Rattus norvegicus Lrg1 (Leucine-rich alpha-2-glycoprotein 1)

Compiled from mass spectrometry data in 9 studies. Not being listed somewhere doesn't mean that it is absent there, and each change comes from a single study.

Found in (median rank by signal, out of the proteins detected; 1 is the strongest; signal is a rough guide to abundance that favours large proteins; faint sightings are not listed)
- urine: #190 of 1900 (1 study)
- cerebrospinal fluid: #210 of 730 (2 studies, 190 to 240)
- bronchoalveolar lavage fluid: #300 of 1100 (1 study)
- spinal cord: #3300 of 7100 (1 study)
- kidney: #3900 of 7600 (2 studies, 2400 to 5400)

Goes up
- lung tissue of rats; 3 h after oleic acid vs before treatment: 6-fold (n=3)
- lung tissue of rats; 6 h after oleic acid vs before treatment: 5.6-fold (n=3)

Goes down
- rat alveolar macrophage NR8383 cells; iE-DAP (24 h) vs untreated: 2-fold (n=4)
- rat alveolar macrophage NR8383 cells; iE-DAP with CDX vs iE-DAP alone: 1.7-fold (n=4)

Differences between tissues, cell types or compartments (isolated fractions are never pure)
- femoral bone tissue of rats; defect callus with scaffold vs contralateral bone, diabetic rats, 21 days: 1.7-fold lower (n=4)